**CHLRE_03g184550v5, DUF1995 domain-containing protein in Chlamydomonas reinhardtii**

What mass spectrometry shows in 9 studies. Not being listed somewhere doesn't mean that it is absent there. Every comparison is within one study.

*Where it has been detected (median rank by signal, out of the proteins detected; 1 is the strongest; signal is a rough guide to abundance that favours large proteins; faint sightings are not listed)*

- cultured cells | #1700 of 3100 (8 studies, middle half 1400 to 1900)

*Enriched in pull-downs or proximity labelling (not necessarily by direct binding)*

- uL5c-HA pull-down vs untagged control, both at 25 °C [anti-HA pull-downs of plastid ribosomes (uL5c-HA) from Chlamydomonas reinhardtii CC-1690 cells vs anti-HA pull-downs from Chlamydomonas reinhardtii CC-1690 cells without HA-tagged protein]: quantified only in L5-HA 25C (n=3)
- uL5c-HA pull-down vs untagged control, both after 15 min at 40 °C [anti-HA pull-downs of plastid ribosomes (uL5c-HA) from Chlamydomonas reinhardtii CC-1690 cells vs anti-HA pull-downs from Chlamydomonas reinhardtii CC-1690 cells without HA-tagged protein]: quantified only in L5-HA 15 min heat (n=3)